# murI – Glutamate racemase in Escherichia coli [P22634]

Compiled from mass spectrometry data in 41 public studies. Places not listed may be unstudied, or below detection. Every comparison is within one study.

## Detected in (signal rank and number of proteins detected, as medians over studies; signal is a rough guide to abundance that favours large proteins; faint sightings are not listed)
• cultured cells (Escherichia coli with Escherichia virus T7) — #1000 of 2700 (1 study)
• cultured cells — #1100 of 2000 (34 studies, middle half 940 to 1300)
• cultured cells (Escherichia coli with Piromyces finnis) — #1000 of 1600 (1 study)
• cultured cells (Escherichia coli with Escherichia phage hildybeyeler) — #1400 of 2400 (1 study)
• biofilm — #1700 of 2400 (1 study)

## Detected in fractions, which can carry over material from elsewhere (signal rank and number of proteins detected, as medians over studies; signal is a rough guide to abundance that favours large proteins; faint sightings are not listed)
• cultured cells, protein aggregates — #500 of 2400 (1 study)

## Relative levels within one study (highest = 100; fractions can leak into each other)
• fractions of cultured cells: membrane vesicles, gradient fraction 8 100, membrane vesicles 94, membrane vesicles, gradient fraction 7 85, membranes 84, down to membrane vesicles, gradient fraction 3 46

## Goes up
• Escherichia coli MG1655 cells grown in LB; dnaKJ deletion vs wild type: 2x (n=2)
• Escherichia coli MG1655 cells grown in LB; dnaKJ and lon deletion vs wild type: 2.7x (n=2)
• Escherichia coli K-12 cells growing in LB; 90 min outgrowth vs stationary phase (0 min): 2.5x (n=2)
• Escherichia coli ATCC 25922 grown to early stationary phase in Mueller-Hinton broth; nitroxoline-resistant mutant M7 vs wild type: 1.7x (n=4)

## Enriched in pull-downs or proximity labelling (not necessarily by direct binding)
• probe-labelled Escherichia coli K-12 cells, avidin pull-down; probe A-PM-P2 50 µM vs DMSO: 2.5x (n=4)